VIT_11s0037g00330 (Nucleoid-associated protein, chloroplastic) in Vitis vinifera [D7U1C3]

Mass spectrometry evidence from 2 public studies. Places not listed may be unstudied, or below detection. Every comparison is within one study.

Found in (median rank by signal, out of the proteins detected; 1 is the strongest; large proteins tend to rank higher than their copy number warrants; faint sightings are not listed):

- leaf; rank 1800 of 2900 (1 study)
- leaf (Vitis vinifera with Grapevine red blotch virus); rank 2000 of 3000 (1 study)

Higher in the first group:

- post-veraison vs veraison — berry mesocarp of Niagara Rosada grapevine — 2.2x (n=3)

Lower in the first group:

- veraison vs pre-veraison — berry mesocarp of Niagara Rosada grapevine — 4.8x (n=3)
- post-veraison vs pre-veraison — berry mesocarp of Niagara Rosada grapevine — 2.2x (n=3)